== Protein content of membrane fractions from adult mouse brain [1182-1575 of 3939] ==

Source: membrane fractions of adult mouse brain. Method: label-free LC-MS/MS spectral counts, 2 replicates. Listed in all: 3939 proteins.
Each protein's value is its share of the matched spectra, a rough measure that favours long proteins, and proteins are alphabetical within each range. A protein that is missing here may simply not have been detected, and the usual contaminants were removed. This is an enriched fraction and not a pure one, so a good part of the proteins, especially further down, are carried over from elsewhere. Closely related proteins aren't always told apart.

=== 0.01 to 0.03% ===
Symbol	Description
Aatk	Serine/threonine-protein kinase LMTK1
Abca3	Phospholipid-transporting ATPase ABCA3
Abcb10	ATP-binding cassette sub-family B member 10, mitochondrial
ABCE1	ATP-binding cassette sub-family E member 1
Abhd3	Phospholipase ABHD3
Abi1	Abl interactor 1
Ablim3	Actin-binding LIM protein 3
Acadl	Long-chain specific acyl-CoA dehydrogenase, mitochondrial
Ache	Acetylcholinesterase
Aco1	Cytoplasmic aconitate hydratase
Acot11	Acyl-coenzyme A thioesterase 11
Acot7	Cytosolic acyl coenzyme A thioester hydrolase
Acox3	Peroxisomal acyl-coenzyme A oxidase 3
Acsf2	Medium-chain acyl-CoA ligase ACSF2, mitochondrial
Actr10	Actin-related protein 10
Actr3b	Actin-related protein 3B
Adam10	Disintegrin and metalloproteinase domain-containing protein 10
Adcyap1r1	Pituitary adenylate cyclase-activating polypeptide type I receptor
Adgrb2	Adhesion G protein-coupled receptor B2
Adgrl2	Adhesion G protein-coupled receptor L2
Agap3	Arf-GAP with GTPase, ANK repeat and PH domain-containing protein 3
Ago2	Protein argonaute-2
Aifm3	Apoptosis-inducing factor 3
Ak4	Adenylate kinase 4, mitochondrial
Akap12	A-kinase anchor protein 12
Aldh1a1	Aldehyde dehydrogenase 1A1
Aldh3b1	Aldehyde dehydrogenase family 3 member B1
Aldh4a1	Delta-1-pyrroline-5-carboxylate dehydrogenase, mitochondrial
Aldh9a1	4-trimethylaminobutyraldehyde dehydrogenase
Ank3	Ankyrin-3
Ankh	Mineralization regulator ANKH
Anpep	Aminopeptidase N
Apool	MICOS complex subunit Mic27
Appl1	DCC-interacting protein 13-alpha
Appl2	DCC-interacting protein 13-beta
Arhgap23	Rho GTPase-activating protein 23
Arhgap26	Rho GTPase-activating protein 26
Arhgef10	Rho guanine nucleotide exchange factor 10
Atl3	Atlastin-3
Atp5me	ATP synthase F(0) complex subunit e, mitochondrial
Atp6v1g2	V-type proton ATPase subunit G 2
Atrn	Attractin
Bag6	Large proline-rich protein BAG6
Bcap31	B-cell receptor-associated protein 31
Bcl2l13	Bcl-2-like protein 13
Bphl	Serine hydrolase BPHL
Bpnt1	3'(2'),5'-bisphosphate nucleotidase 1
C1qbp	Complement component 1 Q subcomponent-binding protein, mitochondrial
Cacnb3	Voltage-dependent L-type calcium channel subunit beta-3
Cad	Multifunctional protein CAD
CAMK2D	Calcium/calmodulin-dependent protein kinase type II subunit delta
Camsap3	Calmodulin-regulated spectrin-associated protein 3
Capn2	Calpain-2 catalytic subunit
Caprin1	Caprin-1
Ccny	Cyclin-Y
Cd200	OX-2 membrane glycoprotein
Cd82	CD82 antigen
Cdh10	Cadherin-10
Cdk5rap3	CDK5 regulatory subunit-associated protein 3
Cdkl5	Cyclin-dependent kinase-like 5
Chid1	Chitinase domain-containing protein 1
Clcn4	H(+)/Cl(-) exchange transporter 4
Clic4	Chloride intracellular channel protein 4
Clip1	CAP-Gly domain-containing linker protein 1
Clpb	Mitochondrial disaggregase
Clstn1	Calsyntenin-1
Clstn3	Calsyntenin-3
Clybl	Citramalyl-CoA lyase, mitochondrial
Cnr1	Cannabinoid receptor 1
Cntfr	Ciliary neurotrophic factor receptor subunit alpha
Cntn6	Contactin-6
Comtd1	Catechol O-methyltransferase domain-containing protein 1
Coro1b	Coronin-1B
Cox5a	Cytochrome c oxidase subunit 5A, mitochondrial
Cpm	Carboxypeptidase M
Cpne6	Copine-6
Crocc	Rootletin
Csde1	Cold shock domain-containing protein E1
Cse1l	Exportin-2
Csmd1	CUB and sushi domain-containing protein 1
Csnk1g3	Casein kinase I isoform gamma-3
Csnk2a1	Casein kinase II subunit alpha
Ctsd	Cathepsin D
Cttn	Src substrate cortactin
CUL5	Cullin-5
Cyp51a1	Lanosterol 14-alpha demethylase
Cyrib	CYFIP-related Rac1 interactor B
Dbnl	Drebrin-like protein
Dbt	Lipoamide acyltransferase component of branched-chain alpha-keto acid dehydrogenase complex, mitochondrial
Dcc	Netrin receptor DCC
Ddah1	N(G),N(G)-dimethylarginine dimethylaminohydrolase 1
Decr1	2,4-dienoyl-CoA reductase [(3E)-enoyl-CoA-producing], mitochondrial
Dhrs7b	Dehydrogenase/reductase SDR family member 7B
Dhx9	ATP-dependent RNA helicase A
Disp2	Protein dispatched homolog 2
Dmd	Dystrophin
Dnaja2	DnaJ homolog subfamily A member 2
Dnaja3	DnaJ homolog subfamily A member 3, mitochondrial
Dnajc10	DnaJ homolog subfamily C member 10
Dync1i2	Cytoplasmic dynein 1 intermediate chain 2
Dync1li2	Cytoplasmic dynein 1 light intermediate chain 2
Efr3a	Protein EFR3 homolog A
Ehd4	EH domain-containing protein 4
Eif3b	Eukaryotic translation initiation factor 3 subunit B
Eif3c	Eukaryotic translation initiation factor 3 subunit C
EIF4A1	Eukaryotic initiation factor 4A-I
Elmo1	Engulfment and cell motility protein 1
Eml1	Echinoderm microtubule-associated protein-like 1
Ephb3	Ephrin type-B receptor 3
Ephx1	Epoxide hydrolase 1
Ero1a	ERO1-like protein alpha
Esyt2	Extended synaptotagmin-2
Etfb	Electron transfer flavoprotein subunit beta
Exoc8	Exocyst complex component 8
Fahd2a	Oxaloacetate tautomerase Fahd2a, mitochondrial
Fam120c	Constitutive coactivator of PPAR-gamma-like protein 2
Fam131b	Protein FAM131B
Fam234b	Protein FAM234B
Fis1	Mitochondrial fission 1 protein
Fmnl1	Formin-like protein 1
Fnbp1	Formin-binding protein 1
Frrs1l	DOMON domain-containing protein FRRS1L
Fsd1	Fibronectin type III and SPRY domain-containing protein 1
Fth1	Ferritin heavy chain
Fxr1	RNA-binding protein FXR1
G3bp2	Ras GTPase-activating protein-binding protein 2
G6pdx	Glucose-6-phosphate 1-dehydrogenase
Gabrd	Gamma-aminobutyric acid receptor subunit delta
Gars1	Glycine--tRNA ligase
Gfm1	Elongation factor G, mitochondrial
Gnal	Guanine nucleotide-binding protein G(olf) subunit alpha
GNG2	Guanine nucleotide-binding protein G(I)/G(S)/G(O) subunit gamma-2
GNG3	Guanine nucleotide-binding protein G(I)/G(S)/G(O) subunit gamma-3
Gnpat	Dihydroxyacetone phosphate acyltransferase
Golga3	Golgin subfamily A member 3
Gpd1	Glycerol-3-phosphate dehydrogenase [NAD(+)], cytoplasmic
Gpd1l	Glycerol-3-phosphate dehydrogenase 1-like protein
Gramd1b	Protein Aster-B
Grm4	Metabotropic glutamate receptor 4
Grm8	Metabotropic glutamate receptor 8
Gsk3a	Glycogen synthase kinase-3 alpha
Gstp1	Glutathione S-transferase P 1
Hadh	Hydroxyacyl-coenzyme A dehydrogenase, mitochondrial
Hapln4	Hyaluronan and proteoglycan link protein 4
Hars1	Histidine--tRNA ligase, cytoplasmic
Hba	Hemoglobin subunit alpha
Hecw2	E3 ubiquitin-protein ligase HECW2
Heph	Hephaestin
Hibadh	3-hydroxyisobutyrate dehydrogenase, mitochondrial
Hnrnph1	Heterogeneous nuclear ribonucleoprotein H
Homer3	Homer protein homolog 3
HPCA	Neuron-specific calcium-binding protein hippocalcin
Hsdl1	Inactive hydroxysteroid dehydrogenase-like protein 1
Hsdl2	Hydroxysteroid dehydrogenase-like protein 2
Hspa1b/Hspa1a	Heat shock 70 kDa protein 1B
Hspa2	Heat shock-related 70 kDa protein 2
Idh1	Isocitrate dehydrogenase [NADP] cytoplasmic
Igsf21	Immunoglobulin superfamily member 21
Igsf3	Immunoglobulin superfamily member 3
Il1rap	Interleukin-1 receptor accessory protein
Ildr2	Immunoglobulin-like domain-containing receptor 2
Islr2	Immunoglobulin superfamily containing leucine-rich repeat protein 2
Itfg1	T-cell immunomodulatory protein
Itgb1	Integrin beta-1
Itgb2	Integrin beta-2
Itsn2	Intersectin-2
Ivd	Isovaleryl-CoA dehydrogenase, mitochondrial
Jak1	Tyrosine-protein kinase JAK1
Kctd12	BTB/POZ domain-containing protein KCTD12
Kctd8	BTB/POZ domain-containing protein KCTD8
LIN7A	Protein lin-7 homolog A
Lpcat4	Lysophospholipid acyltransferase LPCAT4
Lpgat1	Acyl-CoA:lysophosphatidylglycerol acyltransferase 1
Lrpap1	Alpha-2-macroglobulin receptor-associated protein
Lrrc59	Leucine-rich repeat-containing protein 59
Lrrc8c	Volume-regulated anion channel subunit LRRC8C
Magi1	Membrane-associated guanylate kinase, WW and PDZ domain-containing protein 1
Man2a2	Alpha-mannosidase 2x
Map2k1	Dual specificity mitogen-activated protein kinase kinase 1
Map7d1	MAP7 domain-containing protein 1
Mapk3	Mitogen-activated protein kinase 3
Mapre3	Microtubule-associated protein RP/EB family member 3
Mark2	Serine/threonine-protein kinase MARK2
Mars1	Methionine--tRNA ligase, cytoplasmic
Mblac2	Acyl-coenzyme A thioesterase MBLAC2
Mboat7	Membrane-bound acylglycerophosphatidylinositol O-acyltransferase MBOAT7
Mcam	Cell surface glycoprotein MUC18
Mcu	Calcium uniporter protein, mitochondrial
Mecr	Enoyl-[acyl-carrier-protein] reductase, mitochondrial
Mertk	Tyrosine-protein kinase Mer
Mfn1	Mitofusin-1
Mia2	Melanoma inhibitory activity protein 2
Miga1	Mitoguardin 1
Miga2	Mitoguardin 2
Mlc1	Membrane protein MLC1
Mon2	Protein MON2 homolog
Mpc1	Mitochondrial pyruvate carrier 1
Mpc2	Mitochondrial pyruvate carrier 2
Mpp1	55 kDa erythrocyte membrane protein
Mrs2	Magnesium transporter MRS2 homolog, mitochondrial
Mtco1	Cytochrome c oxidase subunit 1
Mtfr1l	Mitochondrial fission regulator 1-like
Mtmr2	Phosphatidylinositol-3,5-bisphosphate 3-phosphatase MTMR2
Mtnd1	NADH-ubiquinone oxidoreductase chain 1
Mtx1	Metaxin-1
MYL6	Myosin light polypeptide 6
Myo1c	Unconventional myosin-Ic
Naa25	N-alpha-acetyltransferase 25, NatB auxiliary subunit
Nars1	Asparagine--tRNA ligase, cytoplasmic
Naxd	ATP-dependent (S)-NAD(P)H-hydrate dehydratase
Ncl	Nucleolin
Ncstn	Nicastrin
Ndrg3	Protein NDRG3
Ndufa11	NADH dehydrogenase [ubiquinone] 1 alpha subcomplex subunit 11
Ndufa2	NADH dehydrogenase [ubiquinone] 1 alpha subcomplex subunit 2
Ndufa4	Cytochrome c oxidase subunit NDUFA4
Ndufb8	NADH dehydrogenase [ubiquinone] 1 beta subcomplex subunit 8, mitochondrial
Ndufs6	NADH dehydrogenase [ubiquinone] iron-sulfur protein 6, mitochondrial
Necap1	Adaptin ear-binding coat-associated protein 1
Nedd4	E3 ubiquitin-protein ligase NEDD4
Nfs1	Cysteine desulfurase
Ngef	Ephexin-1
Nln	Neurolysin, mitochondrial
Nlrx1	NLR family member X1
Nme1	Nucleoside diphosphate kinase A
Npc1	NPC intracellular cholesterol transporter 1
Nrp1	Neuropilin-1
Nrp2	Neuropilin-2
Nwd2	NACHT and WD repeat domain-containing protein 2
Ociad1	OCIA domain-containing protein 1
Ociad2	OCIA domain-containing protein 2
Odr4	Protein odr-4 homolog
Pa2g4	Proliferation-associated protein 2G4
Pafah1b1	Platelet-activating factor acetylhydrolase IB subunit alpha
Paics	Bifunctional phosphoribosylaminoimidazole carboxylase/phosphoribosylaminoimidazole succinocarboxamide synthetase
Park7	Parkinson disease protein 7 homolog
Pcbp2	Poly(rC)-binding protein 2
Pdk2	[Pyruvate dehydrogenase (acetyl-transferring)] kinase isozyme 2, mitochondrial
Pdp1	[Pyruvate dehydrogenase [acetyl-transferring]]-phosphatase 1, mitochondrial
Pdpk1	3-phosphoinositide-dependent protein kinase 1
Pdpr	Pyruvate dehydrogenase phosphatase regulatory subunit, mitochondrial
Pebp1	Phosphatidylethanolamine-binding protein 1
Pex5l	PEX5-related protein
Pgd	6-phosphogluconate dehydrogenase, decarboxylating
Pgm2l1	Glucose 1,6-bisphosphate synthase
Pgrmc1	Membrane-associated progesterone receptor component 1
Pigt	GPI-anchor transamidase component PIGT
Pip4k2a	Phosphatidylinositol 5-phosphate 4-kinase type-2 alpha
PIP4K2B	Phosphatidylinositol 5-phosphate 4-kinase type-2 beta
Plch2	1-phosphatidylinositol 4,5-bisphosphate phosphodiesterase eta-2
Pld2	Phospholipase D2
Pld3	5'-3' exonuclease PLD3
Plppr3	Phospholipid phosphatase-related protein type 3
Pnpla6	Patatin-like phospholipase domain-containing protein 6
Pnpt1	Polyribonucleotide nucleotidyltransferase 1, mitochondrial
Ppib	Peptidyl-prolyl cis-trans isomerase B
Ppp1r12a	Protein phosphatase 1 regulatory subunit 12A
Ppp1r9b	Neurabin-2
PPP2R2A	Serine/threonine-protein phosphatase 2A 55 kDa regulatory subunit B alpha isoform
Ppp5c	Serine/threonine-protein phosphatase 5
Prdx2	Peroxiredoxin-2
Prdx3	Thioredoxin-dependent peroxide reductase, mitochondrial
Preb	Guanine nucleotide-exchange factor SEC12
Prep	Prolyl endopeptidase
Prkar1a	cAMP-dependent protein kinase type I-alpha regulatory subunit
Prkcsh	Glucosidase 2 subunit beta
Prmt8	Protein arginine N-methyltransferase 8
Prnp	Major prion protein
PRPS1	Ribose-phosphate pyrophosphokinase 1
Psmc3	26S proteasome regulatory subunit 6A
Ptcd3	Small ribosomal subunit protein mS39
Ptgfrn	Prostaglandin F2 receptor negative regulator
Ptk2b	Protein-tyrosine kinase 2-beta
Ptk7	Inactive tyrosine-protein kinase 7
Ptpn9	Tyrosine-protein phosphatase non-receptor type 9
Ptpre	Receptor-type tyrosine-protein phosphatase epsilon
Ptprg	Receptor-type tyrosine-protein phosphatase gamma
Ptprj	Receptor-type tyrosine-protein phosphatase eta
Ptprn	Receptor-type tyrosine-protein phosphatase-like N
Purb	Transcriptional regulator protein Pur-beta
RAB10	Ras-related protein Rab-10
Rab11b	Ras-related protein Rab-11B
Rab11fip2	Rab11 family-interacting protein 2
Rab12	Ras-related protein Rab-12
Rab1b	Ras-related protein Rab-1B
Rab21	Ras-related protein Rab-21
Rab3c	Ras-related protein Rab-3C
Rab4b	Ras-related protein Rab-4B
Rab6a	Ras-related protein Rab-6A
Rab6b	Ras-related protein Rab-6B
RACK1	Small ribosomal subunit protein RACK1
Ralgapa1	Ral GTPase-activating protein subunit alpha-1
Ralgapb	Ral GTPase-activating protein subunit beta
Rasgrf1	Ras-specific guanine nucleotide-releasing factor 1
Rftn1	Raftlin
Rgs6	Regulator of G-protein signaling 6
RHOG	Rho-related GTP-binding protein RhoG
Rimbp2	RIMS-binding protein 2
Robo1	Roundabout homolog 1
RPL10	Large ribosomal subunit protein uL16
Rpl13	Large ribosomal subunit protein eL13
Rpl13a	Large ribosomal subunit protein uL13
RPL15	Large ribosomal subunit protein eL15
Rpl18	Large ribosomal subunit protein eL18
Rpl5	Large ribosomal subunit protein uL18
RPL8	Large ribosomal subunit protein uL2
RPS11	Small ribosomal subunit protein uS17
RPS13	Small ribosomal subunit protein uS15
Rps19	Small ribosomal subunit protein eS19
Rps2	Small ribosomal subunit protein uS5
RPS4X	Small ribosomal subunit protein eS4, X isoform
RPS6	Small ribosomal subunit protein eS6
RPS8	Small ribosomal subunit protein eS8
Rufy3	Protein RUFY3
Scarb2	Lysosome membrane protein 2
Scn2b	Sodium channel regulatory subunit beta-2
Scn8a	Sodium channel protein type 8 subunit alpha
Scrn1	Secernin-1
SEC61A1	Protein transport protein Sec61 subunit alpha isoform 1
Serbp1	SERPINE1 mRNA-binding protein 1
Sh3gl2	Endophilin-A1
Shisa6	Protein shisa-6
Shisa7	Protein shisa-7
SKP1	S-phase kinase-associated protein 1
Slc12a9	Solute carrier family 12 member 9
Slc1a6	Excitatory amino acid transporter 4
Slc20a2	Sodium-dependent phosphate transporter 2
Slc22a23	Solute carrier family 22 member 23
Slc25a13	Electrogenic aspartate/glutamate antiporter SLC25A13, mitochondrial
Slc25a20	Mitochondrial carnitine/acylcarnitine carrier protein
Slc38a1	Sodium-coupled neutral amino acid symporter 1
Slc39a10	Zinc transporter ZIP10
Slc44a2	Choline transporter-like protein 2
Slc7a14	Solute carrier family 7 member 14
Slc7a8	Large neutral amino acids transporter small subunit 2
Slk	STE20-like serine/threonine-protein kinase
Snca	Alpha-synuclein
Snta1	Alpha-1-syntrophin
Snx1	Sorting nexin-1
Spag9	C-Jun-amino-terminal kinase-interacting protein 4
Stim1	Stromal interaction molecule 1
Stx16	Syntaxin-16
Stx8	Syntaxin-8
Svop	Synaptic vesicle 2-related protein
Taldo1	Transaldolase
Tamm41	Phosphatidate cytidylyltransferase, mitochondrial
Tanc1	Protein TANC1
Tapt1	Transmembrane anterior posterior transformation protein 1
Tbcd	Tubulin-specific chaperone D
Tecr	Very-long-chain enoyl-CoA reductase
Tex2	Testis-expressed protein 2
Them4	Acyl-coenzyme A thioesterase THEM4
Timm44	Mitochondrial import inner membrane translocase subunit TIM44
Timm50	Mitochondrial import inner membrane translocase subunit TIM50
Tm9sf4	Transmembrane 9 superfamily member 4
Tmcc2	Transmembrane and coiled-coil domains protein 2
Tmed9	Transmembrane emp24 domain-containing protein 9
Tmem121b	Transmembrane protein 121B
Tmem132a	Transmembrane protein 132A
Tmem132e	Transmembrane protein 132E
Tmem214	Transmembrane protein 214
Tmem63b	Mechanosensitive cation channel TMEM63B
Tmem65	Transmembrane protein 65
Tmem94	Transmembrane protein 94
Tmod2	Tropomodulin-2
Tmx2	Thioredoxin-related transmembrane protein 2
Tmx4	Thioredoxin-related transmembrane protein 4
Tnks1bp1	182 kDa tankyrase-1-binding protein
Tomm40l	Mitochondrial import receptor subunit TOM40B
Trim46	Tripartite motif-containing protein 46
Tsc2	Tuberin
Tsfm	Elongation factor Ts, mitochondrial
Tubb6	Tubulin beta-6 chain
Twf2	Twinfilin-2
Txndc5	Thioredoxin domain-containing protein 5
Ugt8	2-hydroxyacylsphingosine 1-beta-galactosyltransferase
Unc5a	Netrin receptor UNC5A
Unc80	Protein unc-80 homolog
Uqcrq	Cytochrome b-c1 complex subunit 8
Usp14	Ubiquitin carboxyl-terminal hydrolase 14
Usp7	Ubiquitin carboxyl-terminal hydrolase 7
Vars2	Valine--tRNA ligase, mitochondrial
Vldlr	Very low-density lipoprotein receptor
Vps18	Vacuolar protein sorting-associated protein 18 homolog
Vps26b	Vacuolar protein sorting-associated protein 26B
Vps33a	Vacuolar protein sorting-associated protein 33A
Vps33b	Vacuolar protein sorting-associated protein 33B
Vps39	Vam6/Vps39-like protein
Vps51	Vacuolar protein sorting-associated protein 51 homolog
Wasf3	Actin-binding protein WASF3
Wdr37	WD repeat-containing protein 37
Wdr47	WD repeat-containing protein 47
Wwp1	NEDD4-like E3 ubiquitin-protein ligase WWP1
Ykt6	Synaptobrevin homolog YKT6